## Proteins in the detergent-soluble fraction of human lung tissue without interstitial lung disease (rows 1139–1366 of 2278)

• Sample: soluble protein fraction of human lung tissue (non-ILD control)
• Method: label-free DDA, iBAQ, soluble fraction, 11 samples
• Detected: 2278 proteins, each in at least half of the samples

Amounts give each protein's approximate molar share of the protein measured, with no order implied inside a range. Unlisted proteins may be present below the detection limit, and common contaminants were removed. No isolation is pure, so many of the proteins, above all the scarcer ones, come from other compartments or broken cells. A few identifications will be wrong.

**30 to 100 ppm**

| gene name | accession | protein name | annotated in |
| --- | --- | --- | --- |
| ABCA3 | Q99758 | Phospholipid-transporting ATPase ABCA3 | endosome and multivesicular body membrane |
| ACADS | P16219 | Short-chain specific acyl-CoA dehydrogenase, mitochondrial | mitochondrion |
| ACAT2 | Q9BWD1 | Acetyl-CoA acetyltransferase, cytosolic | cytoplasm and cytosol |
| ACO1 | P21399 | Cytoplasmic aconitate hydratase | cytoplasm and cytosol |
| ADIPOQ | Q15848 | Adiponectin | secreted |
| ADSS2 | P30520 | Adenylosuccinate synthetase isozyme 2 | cytoplasm and mitochondrion |
| AEBP1 | Q8IUX7 | Adipocyte enhancer-binding protein 1 | secreted and cytoplasm |
| AGR3 | Q8TD06 | Anterior gradient protein 3 | endoplasmic reticulum |
| AGRN | O00468 | Agrin | secreted and extracellular space |
| AGTRAP | Q6RW13 | Type-1 angiotensin II receptor-associated protein | endoplasmic reticulum and Golgi |
| AP1B1 | Q10567 | AP-1 complex subunit beta-1 | Golgi and cytoplasmic vesicle |
| AP2A1 | O95782 | AP-2 complex subunit alpha-1 | cell membrane and membrane |
| API5 | Q9BZZ5 | Apoptosis inhibitor 5 | nucleus and cytoplasm |
| ARMT1 | Q9H993 | Damage-control phosphatase ARMT1 |  |
| ARPC5L | Q9BPX5 | Actin-related protein 2/3 complex subunit 5-like protein | cytoplasm and cytoskeleton |
| ASL | P04424 | Argininosuccinate lyase |  |
| ASS1 | P00966 | Argininosuccinate synthase | cytoplasm and cytosol |
| ATAD3C | Q5T2N8 | ATPase family AAA domain-containing protein 3C |  |
| ATP2B4 | P23634 | Plasma membrane calcium-transporting ATPase 4 | cell membrane and cell projection |
| ATP5PD | O75947 | ATP synthase peripheral stalk subunit d, mitochondrial | mitochondrion |
| ATP6V1E1 | P36543 | V-type proton ATPase subunit E 1 | apical cell membrane and cytoplasmic vesicle |
| BID | P55957 | BH3-interacting domain death agonist | cytoplasm and mitochondrion |
| BPIFB1 | Q8TDL5 | BPI fold-containing family B member 1 | secreted |
| BPNT1 | O95861 | 3'(2'),5'-bisphosphate nucleotidase 1 |  |
| C1QB | P02746 | Complement C1q subcomponent subunit B | secreted and cell surface |
| C1QC | P02747 | Complement C1q subcomponent subunit C | secreted and cell surface |
| CASP1 | P29466 | Caspase-1 | cytoplasm and cell membrane |
| CD109 | Q6YHK3 | CD109 antigen | cell membrane |
| CFI | P05156 | Complement factor I | secreted and extracellular space |
| CHCHD3 | Q9NX63 | MICOS complex subunit MIC19 | mitochondrion and cytoplasm |
| COL12A1 | Q99715 | Collagen alpha-1(XII) chain | secreted and extracellular space |
| COPS4 | Q9BT78 | COP9 signalosome complex subunit 4 | cytoplasm and nucleus |
| COPS6 | Q7L5N1 | COP9 signalosome complex subunit 6 | nucleus and cytoplasm |
| COX5B | P10606 | Cytochrome c oxidase subunit 5B, mitochondrial | mitochondrion |
| COX7C | P15954 | Cytochrome c oxidase subunit 7C, mitochondrial | mitochondrion |
| CPA3 | P15088 | Mast cell carboxypeptidase A | cytoplasmic vesicle and secretory vesicle |
| CPPED1 | Q9BRF8 | Serine/threonine-protein phosphatase CPPED1 | cytoplasm |
| CPT2 | P23786 | Carnitine O-palmitoyltransferase 2, mitochondrial | mitochondrion |
| CRK | P46108 | Adapter molecule crk | cytoplasm and cell membrane |
| CTBP1 | Q13363 | C-terminal-binding protein 1 | cytoplasm and nucleus |
| CTNND1 | O60716 | Catenin delta-1 | cell junction and adherens junction |
| CTSA | P10619 | Lysosomal protective protein | lysosome |
| CYP27A1 | Q02318 | Sterol 26-hydroxylase, mitochondrial | mitochondrion |
| CZIB | Q9NWV4 | CXXC motif containing zinc binding protein |  |
| DCPS | Q96C86 | m7GpppX diphosphatase | cytoplasm and nucleus |
| DDX17 | Q92841 | Probable ATP-dependent RNA helicase DDX17 | nucleus and nucleolus |
| DDX3X | O00571 | ATP-dependent RNA helicase DDX3X | cell membrane and nucleus |
| DDX5 | P17844 | Probable ATP-dependent RNA helicase DDX5 | nucleus and nucleolus |
| DHRS4 | Q9BTZ2 | Dehydrogenase/reductase SDR family member 4 | peroxisome and nucleus |
| EFEMP2 | O95967 | EGF-containing fibulin-like extracellular matrix protein 2 | secreted and extracellular space |
| EIF3A | Q14152 | Eukaryotic translation initiation factor 3 subunit A | cytoplasm |
| EIF3L | Q9Y262 | Eukaryotic translation initiation factor 3 subunit L | cytoplasm |
| EIF4A2 | Q14240 | Eukaryotic initiation factor 4A-II |  |
| EML2 | O95834 | Echinoderm microtubule-associated protein-like 2 | cytoplasm and cytoskeleton |
| EML4 | Q9HC35 | Echinoderm microtubule-associated protein-like 4 | cytoplasm and cytoskeleton |
| ENO2 | P09104 | Gamma-enolase | cytoplasm and cell membrane |
| EPB42 | P16452 | Protein 4.2 | cell membrane and cytoplasm |
| EPCAM | P16422 | Epithelial cell adhesion molecule | lateral cell membrane and cell junction |
| ETF1 | P62495 | Eukaryotic peptide chain release factor subunit 1 | cytoplasm |
| F2 | P00734 | Prothrombin | secreted and extracellular space |
| F9 | P00740 | Coagulation factor IX | secreted |
| FABP3 | P05413 | Fatty acid-binding protein, heart | cytoplasm |
| FAM162A | Q96A26 | Protein FAM162A | mitochondrion |
| FCGRT | P55899 | IgG receptor FcRn large subunit p51 | cell membrane and endosome membrane |
| FKBP4 | Q02790 | Peptidyl-prolyl cis-trans isomerase FKBP4 | cytoplasm and cytosol |
| FLOT1 | O75955 | Flotillin-1 | cell membrane and endosome |
| FNTA | P49354 | Protein farnesyltransferase/geranylgeranyltransferase type-1 subunit alpha |  |
| FOLR1 | P15328 | Folate receptor alpha | cell membrane and apical cell membrane |
| FUBP1 | Q96AE4 | Far upstream element-binding protein 1 | nucleus |
| GALE | Q14376 | UDP-glucose 4-epimerase |  |
| GARS1 | P41250 | Glycine--tRNA ligase | cytoplasm and cell projection |
| GATD3 | P0DPI2 | Glutamine amidotransferase-like class 1 domain-containing protein 3, mitochondrial | mitochondrion |
| GBP2 | P32456 | Guanylate-binding protein 2 | cytoplasmic vesicle membrane and Golgi |
| GCLC | P48506 | Glutamate--cysteine ligase catalytic subunit |  |
| GFPT1 | Q06210 | Glutamine--fructose-6-phosphate aminotransferase [isomerizing] 1 |  |
| GGCT | O75223 | Gamma-glutamylcyclotransferase |  |
| GGH | Q92820 | Gamma-glutamyl hydrolase | secreted and extracellular space |
| GLB1 | P16278 | Beta-galactosidase | lysosome and cytoplasm |
| GLRX3 | O76003 | Glutaredoxin-3 | cytoplasm and cytosol |
| GLUL | P15104 | Glutamine synthetase | cytoplasm and cytosol |
| GM2A | P17900 | Ganglioside GM2 activator | lysosome |
| GMFB | P60983 | Glia maturation factor beta |  |
| GNAI1 | P63096 | Guanine nucleotide-binding protein G(i) subunit alpha-1 | nucleus and cytoplasm |
| GSTM2 | P28161 | Glutathione S-transferase Mu 2 | cytoplasm |
| HACD3 | Q9P035 | Very-long-chain (3R)-3-hydroxyacyl-CoA dehydratase 3 | endoplasmic reticulum |
| HAGH | Q16775 | Hydroxyacylglutathione hydrolase, mitochondrial | mitochondrion and cytoplasm |
| HLA-DRB1 | P01911 | HLA class II histocompatibility antigen, DRB1 beta chain | cell membrane and endoplasmic reticulum |
| HNRNPDL | O14979 | Heterogeneous nuclear ribonucleoprotein D-like | nucleus and cytoplasm |
| HNRNPH1 | P31943 | Heterogeneous nuclear ribonucleoprotein H | nucleus and nucleoplasm |
| HNRNPH3 | P31942 | Heterogeneous nuclear ribonucleoprotein H3 | nucleus |
| HNRNPUL1 | Q9BUJ2 | Heterogeneous nuclear ribonucleoprotein U-like protein 1 | nucleus |
| HPGD | P15428 | 15-hydroxyprostaglandin dehydrogenase [NAD(+)] | cytoplasm |
| HSDL2 | Q6YN16 | Hydroxysteroid dehydrogenase-like protein 2 | peroxisome and mitochondrion |
| HSPA12B | Q96MM6 | Heat shock 70 kDa protein 12B |  |
| HSPB6 | O14558 | Heat shock protein beta-6 | cytoplasm and nucleus |
| IARS1 | P41252 | Isoleucine--tRNA ligase, cytoplasmic | cytoplasm and cytosol |
| IDI1 | Q13907 | Isopentenyl-diphosphate Delta-isomerase 1 | peroxisome |
| IGA2 | P0DOX2 | Immunoglobulin alpha-2 heavy chain | secreted and cell membrane |
| IGLV3-19 | P01714 | Immunoglobulin lambda variable 3-19 | secreted and cell membrane |
| IGLV3-25 | P01717 | Immunoglobulin lambda variable 3-25 | secreted and cell membrane |
| IL18 | Q14116 | Interleukin-18 | cytoplasm and cytosol |
| ITGA2 | P17301 | Integrin alpha-2 | membrane |
| ITGAV | P06756 | Integrin alpha-V | cell membrane and cell junction |
| IVD | P26440 | Isovaleryl-CoA dehydrogenase, mitochondrial | mitochondrion |
| KHDRBS1 | Q07666 | KH domain-containing, RNA-binding, signal transduction-associated protein 1 | nucleus and cytoplasm |
| KLKB1 | P03952 | Plasma kallikrein | secreted |
| LACTB | P83111 | Serine beta-lactamase-like protein LACTB, mitochondrial | mitochondrion |
| LAMA5 | O15230 | Laminin subunit alpha-5 | secreted and extracellular space |
| LAMTOR1 | Q6IAA8 | Ragulator complex protein LAMTOR1 | lysosome and late endosome membrane |
| LAMTOR2 | Q9Y2Q5 | Ragulator complex protein LAMTOR2 | late endosome membrane and lysosome |
| LGMN | Q99538 | Legumain | lysosome |
| LIMCH1 | Q9UPQ0 | LIM and calponin homology domains-containing protein 1 | cytoplasm and cytoskeleton |
| LPCAT3 | Q6P1A2 | Lysophospholipid acyltransferase 5 | endoplasmic reticulum |
| LRP1 | Q07954 | Prolow-density lipoprotein receptor-related protein 1 | cell membrane and membrane |
| LRPPRC | P42704 | Leucine-rich PPR motif-containing protein, mitochondrial | mitochondrion and nucleus |
| LRRFIP1 | Q32MZ4 | Leucine-rich repeat flightless-interacting protein 1 | nucleus and cytoplasm |
| ME1 | P48163 | NADP-dependent malic enzyme | cytoplasm |
| ME2 | P23368 | NAD-dependent malic enzyme, mitochondrial | mitochondrion |
| MME | P08473 | Neprilysin | cell membrane |
| MMRN2 | Q9H8L6 | Multimerin-2 | secreted and extracellular space |
| MPST | P25325 | 3-mercaptopyruvate sulfurtransferase | cytoplasm and mitochondrion |
| MRGPRF | Q96AM1 | Mas-related G-protein coupled receptor member F | cell membrane |
| MT-ND4 | P03905 | NADH-ubiquinone oxidoreductase chain 4 | mitochondrion |
| MTARC2 | Q969Z3 | Mitochondrial amidoxime reducing component 2 | mitochondrion and peroxisome |
| MYOF | Q9NZM1 | Myoferlin | cell membrane and nucleus |
| NAGA | P17050 | Alpha-N-acetylgalactosaminidase | lysosome |
| NCALD | P61601 | Neurocalcin-delta |  |
| NCKAP1 | Q9Y2A7 | Nck-associated protein 1 | cell membrane and cell projection |
| NDUFB4 | O95168 | NADH dehydrogenase [ubiquinone] 1 beta subcomplex subunit 4 | mitochondrion |
| NID2 | Q14112 | Nidogen-2 | secreted and extracellular space |
| NME3 | Q13232 | Nucleoside diphosphate kinase 3 | mitochondrion and cytoplasm |
| NMT1 | P30419 | Glycylpeptide N-tetradecanoyltransferase 1 | cytoplasm and cytosol |
| NNT | Q13423 | NAD(P) transhydrogenase, mitochondrial | mitochondrion |
| NQO2 | P16083 | Ribosyldihydronicotinamide dehydrogenase [quinone] | cytoplasm |
| NRAS | P01111 | GTPase NRas | cell membrane and Golgi |
| NUMA1 | Q14980 | Nuclear mitotic apparatus protein 1 | nucleus and nucleoplasm |
| OLA1 | Q9NTK5 | Obg-like ATPase 1 | cytoplasm and nucleus |
| OSTF1 | Q92882 | Osteoclast-stimulating factor 1 | cytoplasm |
| PABPC1 | P11940 | Polyadenylate-binding protein 1 | cytoplasm and stress granule |
| PAFAH1B3 | Q15102 | Platelet-activating factor acetylhydrolase IB subunit alpha1 | cytoplasm |
| PCK2 | Q16822 | Phosphoenolpyruvate carboxykinase [GTP], mitochondrial | mitochondrion |
| PEF1 | Q9UBV8 | Peflin | cytoplasm and endoplasmic reticulum |
| PFKP | Q01813 | ATP-dependent 6-phosphofructokinase, platelet type | cytoplasm |
| PFN2 | P35080 | Profilin-2 | cytoplasm and cytoskeleton |
| PITPNB | P48739 | Phosphatidylinositol transfer protein beta isoform | Golgi and endoplasmic reticulum |
| PLD3 | Q8IV08 | 5'-3' exonuclease PLD3 | endoplasmic reticulum and lysosome |
| PLG | P00747 | Plasminogen | secreted |
| PLIN3 | O60664 | Perilipin-3 | lipid droplet and endosome membrane |
| PON1 | P27169 | Serum paraoxonase/arylesterase 1 | secreted and extracellular space |
| PPIL1 | Q9Y3C6 | Peptidyl-prolyl cis-trans isomerase-like 1 | nucleus |
| PPM1F | P49593 | Protein phosphatase 1F |  |
| PPP1CA | P62136 | Serine/threonine-protein phosphatase PP1-alpha catalytic subunit | cytoplasm and nucleus |
| PPP1CB | P62140 | Serine/threonine-protein phosphatase PP1-beta catalytic subunit | cytoplasm and nucleus |
| PPP2R2A | P63151 | Serine/threonine-protein phosphatase 2A 55 kDa regulatory subunit B alpha isoform |  |
| PRKAR1A | P10644 | cAMP-dependent protein kinase type I-alpha regulatory subunit | cell membrane |
| PRKDC | P78527 | DNA-dependent protein kinase catalytic subunit | nucleus and nucleolus |
| PRPF19 | Q9UMS4 | Pre-mRNA-processing factor 19 | nucleus and nucleoplasm |
| PRPS1 | P60891 | Ribose-phosphate pyrophosphokinase 1 |  |
| PSMB10 | P40306 | Proteasome subunit beta type-10 | cytoplasm and nucleus |
| PSMB5 | P28074 | Proteasome subunit beta type-5 | cytoplasm and nucleus |
| PSMD1 | Q99460 | 26S proteasome non-ATPase regulatory subunit 1 |  |
| PSMD11 | O00231 | 26S proteasome non-ATPase regulatory subunit 11 | nucleus and cytoplasm |
| PSMD7 | P51665 | 26S proteasome non-ATPase regulatory subunit 7 |  |
| PSMD8 | P48556 | 26S proteasome non-ATPase regulatory subunit 8 |  |
| PSMF1 | Q92530 | Proteasome inhibitor PI31 subunit | cytoplasm and endoplasmic reticulum |
| PUF60 | Q9UHX1 | Poly(U)-binding-splicing factor PUF60 | nucleus |
| PYGL | P06737 | Glycogen phosphorylase, liver form | cytoplasm and cytosol |
| RAB27A | P51159 | Ras-related protein Rab-27A | membrane and melanosome |
| RAB5A | P20339 | Ras-related protein Rab-5A | cell membrane and early endosome membrane |
| RALA | P11233 | Ras-related protein Ral-A | cell membrane and cleavage furrow |
| RBBP4 | Q09028 | Histone-binding protein RBBP4 | nucleus and chromosome |
| RBM8A | Q9Y5S9 | RNA-binding protein 8A | nucleus and cytoplasm |
| RBP1 | P09455 | Retinol-binding protein 1 | cytoplasm and lipid droplet |
| RDH11 | Q8TC12 | Retinol dehydrogenase 11 | endoplasmic reticulum |
| RNASET2 | O00584 | Ribonuclease T2 | secreted and lysosome |
| RP2 | O75695 | Protein XRP2 | cell membrane and cell projection |
| RPA1 | P27694 | Replication protein A 70 kDa DNA-binding subunit | nucleus and pml body |
| RPL13 | P26373 | Large ribosomal subunit protein eL13 | cytoplasm |
| RPL7A | P62424 | Large ribosomal subunit protein eL8 | cytoplasm |
| RTCB | Q9Y3I0 | RNA-splicing ligase RtcB homolog | nucleus and cytoplasm |
| RUVBL1 | Q9Y265 | RuvB-like 1 | nucleus and nucleoplasm |
| SACM1L | Q9NTJ5 | Phosphatidylinositol-3-phosphatase SAC1 | endoplasmic reticulum and Golgi |
| SAE1 | Q9UBE0 | SUMO-activating enzyme subunit 1 | nucleus |
| SARS1 | P49591 | Serine--tRNA ligase, cytoplasmic | cytoplasm and nucleus |
| SCAMP3 | O14828 | Secretory carrier-associated membrane protein 3 | membrane |
| SDCBP | O00560 | Syntenin-1 | cell junction and focal adhesion |
| SEC23A | Q15436 | Protein transport protein Sec23A | cytoplasmic vesicle and copii-coated vesicle membrane |
| SF3A1 | Q15459 | Splicing factor 3A subunit 1 | nucleus |
| SLC34A2 | O95436 | Sodium-dependent phosphate transport protein 2B | apical cell membrane |
| SLCO2A1 | Q92959 | Solute carrier organic anion transporter family member 2A1 | cell membrane and basal cell membrane |
| SNCA | P37840 | Alpha-synuclein | cytoplasm and membrane |
| SNTB2 | Q13425 | Beta-2-syntrophin | membrane and cytoplasmic vesicle |
| SNX1 | Q13596 | Sorting nexin-1 | endosome membrane and Golgi |
| SPR | P35270 | Sepiapterin reductase | cytoplasm |
| SRPRB | Q9Y5M8 | Signal recognition particle receptor subunit beta | endoplasmic reticulum |
| STING1 | Q86WV6 | Stimulator of interferon genes protein | endoplasmic reticulum and cytoplasm |
| STK24 | Q9Y6E0 | Serine/threonine-protein kinase 24 | cytoplasm and nucleus |
| STMN1 | P16949 | Stathmin | cytoplasm and cytoskeleton |
| STOML2 | Q9UJZ1 | Stomatin-like protein 2, mitochondrial | cell membrane and mitochondrion |
| STRAP | Q9Y3F4 | Serine-threonine kinase receptor-associated protein | cytoplasm and nucleus |
| STT3B | Q8TCJ2 | Dolichyl-diphosphooligosaccharide--protein glycosyltransferase subunit STT3B | endoplasmic reticulum |
| STXBP2 | Q15833 | Syntaxin-binding protein 2 |  |
| SUCLG1 | P53597 | Succinate--CoA ligase [ADP/GDP-forming] subunit alpha, mitochondrial | mitochondrion |
| TACSTD2 | P09758 | Tumor-associated calcium signal transducer 2 | membrane |
| TAP1 | Q03518 | Antigen peptide transporter 1 | endoplasmic reticulum |
| TBCA | O75347 | Tubulin-specific chaperone A | cytoplasm and cytoskeleton |
| TFRC | P02786 | Transferrin receptor protein 1 | cell membrane and melanosome |
| TGOLN2 | O43493 | Trans-Golgi network integral membrane protein 2 | cell membrane and Golgi |
| TMED4 | Q7Z7H5 | Transmembrane emp24 domain-containing protein 4 | endoplasmic reticulum |
| TMED7 | Q9Y3B3 | Transmembrane emp24 domain-containing protein 7 | endoplasmic reticulum and Golgi |
| TMEM119 | Q4V9L6 | Transmembrane protein 119 | cell membrane and cytoplasm |
| TNC | P24821 | Tenascin | secreted and extracellular space |
| TNPO1 | Q92973 | Transportin-1 | cytoplasm and nucleus |
| TOMM22 | Q9NS69 | Mitochondrial import receptor subunit TOM22 homolog | mitochondrion |
| TPD52 | P55327 | Tumor protein D52 |  |
| TRAM1 | Q15629 | Translocating chain-associated membrane protein 1 | endoplasmic reticulum |
| TST | Q16762 | Thiosulfate sulfurtransferase | mitochondrion |
| TXNDC12 | O95881 | Thioredoxin domain-containing protein 12 | endoplasmic reticulum |
| TXNRD1 | Q16881 | Thioredoxin reductase 1, cytoplasmic | cytoplasm and nucleus |
| UBE2K | P61086 | Ubiquitin-conjugating enzyme E2 K | cytoplasm |
| UBQLN1 | Q9UMX0 | Ubiquilin-1 | cytoplasm and nucleus |
| UCHL3 | P15374 | Ubiquitin carboxyl-terminal hydrolase isozyme L3 | cytoplasm |
| UFC1 | Q9Y3C8 | Ubiquitin-fold modifier-conjugating enzyme 1 |  |
| UTRN | P46939 | Utrophin | postsynaptic cell membrane and cytoplasm |
| VILL | O15195 | Villin-like protein |  |
| XPNPEP1 | Q9NQW7 | Xaa-Pro aminopeptidase 1 | cytoplasm and cytosol |
| YBX1 | P67809 | Y-box-binding protein 1 | cytoplasm and nucleus |
| ZMPSTE24 | O75844 | CAAX prenyl protease 1 homolog | endoplasmic reticulum and nucleus |